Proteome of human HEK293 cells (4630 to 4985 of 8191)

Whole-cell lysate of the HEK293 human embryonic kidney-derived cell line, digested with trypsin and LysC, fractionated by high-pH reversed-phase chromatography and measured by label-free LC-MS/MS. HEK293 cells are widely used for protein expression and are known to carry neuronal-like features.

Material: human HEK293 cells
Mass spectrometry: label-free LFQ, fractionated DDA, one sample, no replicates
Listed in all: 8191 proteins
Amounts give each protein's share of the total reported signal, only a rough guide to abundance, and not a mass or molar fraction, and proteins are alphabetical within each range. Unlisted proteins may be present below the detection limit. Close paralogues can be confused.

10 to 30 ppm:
A8K818 (DNA-directed RNA polymerase I subunit RPA34); ABHD12 (Lysophosphatidylserine lipase ABHD12); ABL2 (Tyrosine-protein kinase ABL2); ADAT2 (tRNA-specific adenosine deaminase 2); ADGRE5 (Adhesion G protein-coupled receptor E5); AFF4 (AF4/FMR2 family member 4); AGAP3 (Arf-GAP with GTPase, ANK repeat and PH domain-containing protein 3); AGPAT4 (1-acyl-sn-glycerol-3-phosphate acyltransferase delta); AKAP10 (A-kinase anchor protein 10, mitochondrial); AKT1 (RAC-alpha serine/threonine-protein kinase); ALDH1L2 (Mitochondrial 10-formyltetrahydrofolate dehydrogenase); ALG11 (GDP-Man:Man(3)GlcNAc(2)-PP-Dol alpha-1,2-mannosyltransferase); ALKBH2 (DNA oxidative demethylase ALKBH2); AMBRA1 (Activating molecule in BECN1-regulated autophagy protein 1); AP1G2 (AP-1 complex subunit gamma-like 2); AP1S1 (AP-1 complex subunit sigma-1A); AP1S2 (AP-1 complex subunit sigma-2); APOL2 (Apolipoprotein L2); ARL8A (ADP-ribosylation factor-like protein 8A); ATP11C (Phospholipid-transporting ATPase IG); AURKA (Aurora kinase A); B3GLCT (Beta-1,3-glucosyltransferase); B4DGR9 (Creatine kinase U-type, mitochondrial); B4DM67 (cDNA FLJ59343, highly similar to Exportin-2); B4DS79 (cDNA FLJ56828, highly similar to Adapter-relatedprotein complex 1 beta-1 subunit); B4E2P4 (cDNA FLJ58474, highly similar to Xaa-Pro aminopeptidase 1); B4GAT1 (Beta-1,4-glucuronyltransferase 1).
BAG4 (BAG family molecular chaperone regulator 4); BAIAP2 (BAR/IMD domain-containing adapter protein 2); BAK1 (Bcl-2 homologous antagonist/killer); BCAR1 (Breast cancer anti-estrogen resistance protein 1); BCL7B (B-cell CLL/lymphoma 7 protein family member B); BCR (Breakpoint cluster region protein); BECN1 (Beclin-1); BIN1 (Myc box-dependent-interacting protein 1); BOD1 (Biorientation of chromosomes in cell division protein 1); BORCS5 (BLOC-1-related complex subunit 5); BPHL (Serine hydrolase BPHL); BSDC1 (BSD domain-containing protein 1); BUB1 (Mitotic checkpoint serine/threonine-protein kinase BUB1); C10orf12 (C10orf12 protein); C19orf53 (Leydig cell tumor 10 kDa protein homolog); C1orf50 (Uncharacterized protein C1orf50); C5orf24 (UPF0461 protein C5orf24); CACTIN (Splicing factor Cactin); CAMKK1 (Calcium/calmodulin-dependent protein kinase kinase 1); CAVIN1 (Caveolae-associated protein 1); CC2D1B (Coiled-coil and C2 domain-containing protein 1B); CCDC18 (Coiled-coil domain-containing protein 18); CDAN1 (Codanin-1); CDC42EP4 (Cdc42 effector protein 4); CDCA3 (Cell division cycle-associated protein 3); CDK8 (Cyclin-dependent kinase 8); CDS2 (Phosphatidate cytidylyltransferase 2).
CEP152 (Centrosomal protein of 152 kDa); CEP250 (Centrosome-associated protein CEP250); CHM (Rab proteins geranylgeranyltransferase component A 1); CHMP3 (Charged multivesicular body protein 3); CIC (Protein capicua homolog); CLASRP (CLK4-associating serine/arginine rich protein); CNNM4 (Metal transporter CNNM4); CNOT8 (CCR4-NOT transcription complex subunit 8); CNPY4 (Protein canopy homolog 4); COG8 (Conserved oligomeric Golgi complex subunit 8); COMMD2 (COMM domain-containing protein 2); COMTD1 (Catechol O-methyltransferase domain-containing protein 1); COPRS (Coordinator of PRMT5 and differentiation stimulator); COQ8B (Atypical kinase COQ8B, mitochondrial); COX7A2L (Cytochrome c oxidase subunit 7A2-like, mitochondrial); CPNE8 (Copine-8); CRABP2 (Cellular retinoic acid-binding protein 2); CRAT (Carnitine O-acetyltransferase); CRIP2 (Cysteine-rich protein 2); CTU1 (Cytoplasmic tRNA 2-thiolation protein 1); CTU2 (Cytoplasmic tRNA 2-thiolation protein 2); CUTC (Copper homeostasis protein cutC homolog); DACH1 (Dachshund homolog 1); DCP2 (m7GpppN-mRNA hydrolase); DGKZ (Diacylglycerol kinase zeta); DHTKD1 (2-oxoadipate dehydrogenase complex component E1); DIS3L (DIS3-like exonuclease 1).
DMAC1 (Distal membrane-arm assembly complex protein 1); DNAJB2 (DnaJ homolog subfamily B member 2); DOCK6 (Dedicator of cytokinesis protein 6); DTNBP1 (Dysbindin); EBF3 (Transcription factor COE3); ECT2 (Protein ECT2); EDEM3 (ER degradation-enhancing alpha-mannosidase-like protein 3); EFR3A (Protein EFR3 homolog A); ELF1 (ETS-related transcription factor Elf-1); ELF2 (E74-like factor 2 (Ets domain transcription factor), isoform CRA_b); ELL (RNA polymerase II elongation factor ELL); EPB41L1 (Band 4.1-like protein 1); ERCC1 (DNA excision repair protein ERCC-1); ERCC6 (DNA excision repair protein ERCC-6); ERI1 (3'-5' exoribonuclease 1); ERLEC1 (Endoplasmic reticulum lectin 1); ETNK1 (Ethanolamine kinase 1); F8A1 (40-kDa huntingtin-associated protein); FAM107B (Protein FAM107B); FAM20B (Glycosaminoglycan xylosylkinase); FASTKD1 (FAST kinase domain-containing protein 1, mitochondrial); FBRS (Probable fibrosin-1); FBRSL1 (Fibrosin-1-like protein); FBXL18 (F-box/LRR-repeat protein 18); FBXO30 (F-box only protein 30); FHIT (Bis(5'-adenosyl)-triphosphatase); FLYWCH1 (FLYWCH-type zinc finger-containing protein 1).
FOXC1 (Forkhead box protein C1); GABPB1 (GA-binding protein subunit beta-1); GAN (Gigaxonin); GAPD (glyceraldehyde-3-phosphate dehydrogenase (phosphorylating)); GEMIN7 (Gem-associated protein 7); GFM2 (Ribosome-releasing factor 2, mitochondrial); GJA1 (Gap junction alpha-1 protein); GMEB2 (Glucocorticoid modulatory element-binding protein 2); GNB4 (Guanine nucleotide-binding protein subunit beta-4); GOLM2 (Protein GOLM2); GPAT4 (Glycerol-3-phosphate acyltransferase 4); GRAMD1A (Protein Aster-A); GTF2A2 (Transcription initiation factor IIA subunit 2); GTF2H1 (General transcription factor IIH subunit 1); HACE1 (E3 ubiquitin-protein ligase HACE1); HAUS7 (HAUS augmin-like complex subunit 7); HEATR5A (HEAT repeat-containing protein 5A); HERC1 (Probable E3 ubiquitin-protein ligase HERC1); HIF1AN (Hypoxia-inducible factor 1-alpha inhibitor); HOMER1 (Homer protein homolog 1); HOXA10 (Homeobox protein Hox-A10); HPS3 (BLOC-2 complex member HPS3); HSPA2 (Heat shock-related 70 kDa protein 2); IBTK (Inhibitor of Bruton tyrosine kinase); IFRD2 (Interferon-related developmental regulator 2); INIP (SOSS complex subunit C); INPP4A (Inositol polyphosphate-4-phosphatase type I A).
INSR (Insulin receptor); INTS2 (Integrator complex subunit 2); IQSEC1 (IQ motif and SEC7 domain-containing protein 1); JMJD1C (Probable JmjC domain-containing histone demethylation protein 2C); JMY (Junction-mediating and -regulatory protein); KAT2A (Histone acetyltransferase KAT2A); KCTD15 (BTB/POZ domain-containing protein KCTD15); KCTD3 (BTB/POZ domain-containing protein KCTD3); KCTD5 (BTB/POZ domain-containing protein KCTD5); KDM3A (Lysine-specific demethylase 3A); KDM6A (Lysine-specific demethylase 6A); KIAA0319L (Dyslexia-associated protein KIAA0319-like protein); KIF5C (Kinesin heavy chain isoform 5C); KLHDC4 (Kelch domain-containing protein 4); KLHL11 (Kelch-like protein 11); KNL1 (Outer kinetochore KNL1 complex subunit KNL1); LACTB (Serine beta-lactamase-like protein LACTB, mitochondrial); LMF2 (Lipase maturation factor 2); LRRC16A (LRRC16A protein); LYRM2 (LYR motif-containing protein 2); LYRM4 (LYR motif-containing protein 4); MAGI3 (Membrane-associated guanylate kinase, WW and PDZ domain-containing protein 3); MALT1 (Mucosa-associated lymphoid tissue lymphoma translocation protein 1); MAP3K2 (Mitogen-activated protein kinase kinase kinase 2); MAPK8 (Mitogen-activated protein kinase); MAPRE3 (Microtubule-associated protein RP/EB family member 3); MCAM (Cell surface glycoprotein MUC18).
MCL1 (Induced myeloid leukemia cell differentiation protein Mcl-1); MEAF6 (Chromatin modification-related protein MEAF6); MEAK7 (MTOR-associated protein MEAK7); MED25 (Mediator of RNA polymerase II transcription subunit 25); MED28 (Mediator of RNA polymerase II transcription subunit 28); MED29 (Mediator of RNA polymerase II transcription subunit 29); MED30 (Mediator of RNA polymerase II transcription subunit 30); MED4 (Mediator of RNA polymerase II transcription subunit 4); METTL14 (N(6)-adenosine-methyltransferase non-catalytic subunit METTL14); METTL15 (12S rRNA N(4)-cytidine methyltransferase METTL15); MFN1 (Mitofusin-1); MIB1 (E3 ubiquitin-protein ligase MIB1); MID1IP1 (Mid1-interacting protein 1); MINPP1 (Multiple inositol polyphosphate phosphatase 1); MOCS3 (Adenylyltransferase and sulfurtransferase MOCS3); MRPL34 (Large ribosomal subunit protein bL34m); MT-ND2 (NADH-ubiquinone oxidoreductase chain 2); MTA3 (Metastasis-associated protein MTA3); MTARC1 (Mitochondrial amidoxime-reducing component 1); MTCL1 (Microtubule cross-linking factor 1); MTERF3 (Transcription termination factor 3, mitochondrial); MTX3 (Metaxin-3); MYO9A (Unconventional myosin-IXa); MZT1 (Mitotic-spindle organizing protein 1); N4BP2 (Nedd4 binding protein 2); NAXD (ATP-dependent (S)-NAD(P)H-hydrate dehydratase); NCOA7.
NDUFB6 (NADH dehydrogenase [ubiquinone] 1 beta subcomplex subunit 6); NF2 (Merlin); NFX1 (Transcriptional repressor NF-X1); NFYB (Nuclear transcription factor Y subunit beta); NGLY1 (Peptide-N(4)-(N-acetyl-beta-glucosaminyl)asparagine amidase); NIPSNAP3A (Protein NipSnap homolog 3A); NOTCH2 (Neurogenic locus notch homolog protein 2); NSMCE1 (Non-structural maintenance of chromosomes element 1 homolog); NSMCE2 (E3 SUMO-protein ligase NSE2); NSMCE4A (Non-structural maintenance of chromosomes element 4 homolog A); NUDT16 (U8 snoRNA-decapping enzyme); NUDT2 (Bis(5'-nucleosyl)-tetraphosphatase [asymmetrical]); NUDT4 (Diphosphoinositol polyphosphate phosphohydrolase 2); NXT1 (NTF2-related export protein 1); OBSL1 (Obscurin-like protein 1); ORM1 (Alpha-1-acid glycoprotein 1); OSGEPL1 (tRNA N6-adenosine threonylcarbamoyltransferase, mitochondrial); P3H3 (Prolyl 3-hydroxylase 3); PALS1 (Protein PALS1); PARD6B (Partitioning defective 6 homolog beta); PATZ1 (POZ-, AT hook-, and zinc finger-containing protein 1); PCIF1 (mRNA (2'-O-methyladenosine-N(6)-)-methyltransferase); PDSS2 (All trans-polyprenyl-diphosphate synthase PDSS2); PDZD11 (PDZ domain-containing protein 11); PHF21A (PHD finger protein 21A); PIK3R2 (Phosphatidylinositol 3-kinase regulatory subunit beta); PIKFYVE (1-phosphatidylinositol 3-phosphate 5-kinase).
PIP4P1 (Type 1 phosphatidylinositol 4,5-bisphosphate 4-phosphatase); PISD (Phosphatidylserine decarboxylase proenzyme, mitochondrial); PKM2 (Pyruvate kinase); PKNOX1 (Homeobox protein PKNOX1); PLCD3 (1-phosphatidylinositol 4,5-bisphosphate phosphodiesterase delta-3); PMF1 (Polyamine-modulated factor 1); PODXL (Podocalyxin); POLQ (DNA polymerase theta); POLR3F (DNA-directed RNA polymerase III subunit RPC6); PPP1R11 (E3 ubiquitin-protein ligase PPP1R11); PPP1R13L (RelA-associated inhibitor); PPP1R14C (Protein phosphatase 1 regulatory subunit 14C); PPP4R3B (Serine/threonine-protein phosphatase 4 regulatory subunit 3B); PRAF2 (PRA1 family protein 2); PRKAB2 (5'-AMP-activated protein kinase subunit beta-2); PRKAR2B (cAMP-dependent protein kinase type II-beta regulatory subunit); PRR14L (Protein PRR14L); PSEN1 (Presenilin-1); PTDSS2 (Phosphatidylserine synthase 2); PTGR3 (Prostaglandin reductase 3); PUS7L (Pseudouridylate synthase PUS7L); PUSL1 (tRNA pseudouridine synthase-like 1); PVR (Poliovirus receptor); Q5IBP5 (non-specific serine/threonine protein kinase); R3HCC1 (R3H and coiled-coil domain-containing protein 1); RAB8B (Ras-related protein Rab-8B); RAMAC (RNA guanine-N7 methyltransferase activating subunit).
RANBP6 (Ran-binding protein 6); RASAL2 (Ras GTPase-activating protein nGAP); RBBP9 (Serine hydrolase RBBP9); RBM45 (RNA-binding protein 45); RBSN (Rabenosyn-5); REEP4 (Receptor expression-enhancing protein 4); RIPK2 (Receptor-interacting serine/threonine-protein kinase 2); RNF14 (E3 ubiquitin-protein ligase RNF14); RPIA (Ribose-5-phosphate isomerase); RPP38 (Ribonuclease P protein subunit p38); SALL1 (Sal-like protein 1); SDC2 (Syndecan-2); SDR39U1 (Epimerase family protein SDR39U1); SELENOF (Selenoprotein F); SENP1 (Sentrin-specific protease 1); SFT2D3 (Vesicle transport protein SFT2C); SFXN2 (Sideroflexin-2); SGSH (N-sulphoglucosamine sulphohydrolase); SH3BGRL2 (SH3 domain-binding glutamic acid-rich-like protein 2); SHCBP1 (SHC SH2 domain-binding protein 1); SIRT6 (NAD-dependent protein deacylase sirtuin-6); SKA1 (SKA complex subunit 1); SLC1A4 (Neutral amino acid transporter A); SLC25A25 (Mitochondrial adenyl nucleotide antiporter SLC25A25); SLC27A3 (Long-chain fatty acid transport protein 3); SLC29A1 (Equilibrative nucleoside transporter 1); SLC35F3 (Solute carrier family 35 member F3).
SLC37A4 (Glucose-6-phosphate exchanger SLC37A4); SLC39A14 (Metal cation symporter ZIP14); SMG7 (Nonsense-mediated mRNA decay factor SMG7); SNRNP27 (U4/U6.U5 small nuclear ribonucleoprotein 27 kDa protein); SNX15 (Sorting nexin-15); SPINDOC (Spindlin interactor and repressor of chromatin-binding protein); SPRYD7 (SPRY domain-containing protein 7); SSNA1 (Microtubule nucleation factor SSNA1); STARD7 (StAR-related lipid transfer protein 7, mitochondrial); STAT5B (Signal transducer and activator of transcription 5B); STXBP4 (Syntaxin-binding protein 4); SUDS3 (Sin3 histone deacetylase corepressor complex component SDS3); SYNJ1 (Synaptojanin-1); SYVN1 (E3 ubiquitin-protein ligase synoviolin); TAB2 (TGF-beta-activated kinase 1 and MAP3K7-binding protein 2); TAF10 (Transcription initiation factor TFIID subunit 10); TAF9 (Transcription initiation factor TFIID subunit 9); TANGO6 (Transport and Golgi organization protein 6 homolog); TAOK2 (Serine/threonine-protein kinase TAO2); TARBP1 (tRNA (guanosine(18)-2'-O)-methyltransferase TARBP1); TASOR2 (Protein TASOR 2); TBCEL (Tubulin-specific chaperone cofactor E-like protein); TCP11L1 (T-complex protein 11-like protein 1); TDP1 (Tyrosyl-DNA phosphodiesterase 1); TFDP1 (Transcription factor Dp-1); THAP12 (52 kDa repressor of the inhibitor of the protein kinase); TIPIN (TIMELESS-interacting protein).
TJAP1 (Tight junction-associated protein 1); TMED1 (Transmembrane emp24 domain-containing protein 1); TMEM161A (Transmembrane protein 161A); TMEM38B (Trimeric intracellular cation channel type B); TMX4 (Thioredoxin-related transmembrane protein 4); TNRC6B (Trinucleotide repeat-containing gene 6B protein); TOM1L2 (TOM1-like protein 2); TPRKB (EKC/KEOPS complex subunit TPRKB); TRAPPC11 (Trafficking protein particle complex subunit 11); TRIM4 (E3 ubiquitin-protein ligase TRIM4); TRIM47 (E3 ubiquitin-protein ligase TRIM47); TRIT1 (tRNA dimethylallyltransferase); TRMT11 (tRNA (guanine(10)-N(2))-methyltransferase TRMT11); TRMU (Mitochondrial tRNA-specific 2-thiouridylase 1); TTL (Tubulin--tyrosine ligase); UBE2G2 (Ubiquitin-conjugating enzyme E2 G2); UGT8 (2-hydroxyacylsphingosine 1-beta-galactosyltransferase); UIMC1 (BRCA1-A complex subunit RAP80); USP3 (Ubiquitin carboxyl-terminal hydrolase 3); VAMP2 (Vesicle-associated membrane protein 2); VAMP8 (Vesicle-associated membrane protein 8); VANGL1 (Vang-like protein 1); VPS13D (Intermembrane lipid transfer protein VPS13D); VPS41 (Vacuolar protein sorting-associated protein 41 homolog); WASHC3 (WASH complex subunit 3); WDR54 (WD repeat-containing protein 54); WIPF2 (WAS/WASL-interacting protein family member 2).
WLS (Protein wntless homolog); XXYLT1 (Xyloside xylosyltransferase 1); YIF1B (Protein YIF1B); YIPF1 (Protein YIPF1); ZBTB11 (Zinc finger and BTB domain-containing protein 11); ZBTB24 (Zinc finger and BTB domain-containing protein 24); ZCCHC17 (Zinc finger CCHC domain-containing protein 17); ZDHHC5 (Palmitoyltransferase ZDHHC5); ZFYVE9 (Zinc finger FYVE domain-containing protein 9); ZHX1 (Zinc fingers and homeoboxes protein 1); ZNF106 (Zinc finger protein 106); ZNF131 (Zinc finger protein 131); ZNF358 (Zinc finger protein 358); ZNF593 (Zinc finger protein 593); ZNF703 (Zinc finger protein 703); ZNF830 (Zinc finger protein 830).

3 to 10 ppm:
CCNL1 (Cyclin-L1); CCNL2 (Cyclin-L2); COL4A2 (Collagen alpha-2(IV) chain); DUSP12 (Dual specificity protein phosphatase 12); FADD (FAS-associated death domain protein); H1-1 (Histone H1.1); HELZ2 (3'-5' exoribonuclease HELZ2); INO80 (Chromatin-remodeling ATPase INO80); MRPL21 (Large ribosomal subunit protein bL21m); N4BP1 (NEDD4-binding protein 1); RCCD1 (RCC1 domain-containing protein 1); SMYD2 (N-lysine methyltransferase SMYD2); SS18 (Protein SSXT); TOR1B (Torsin-1B); TTC21B (Tetratricopeptide repeat protein 21B); ZFP36L2 (mRNA decay activator protein ZFP36L2).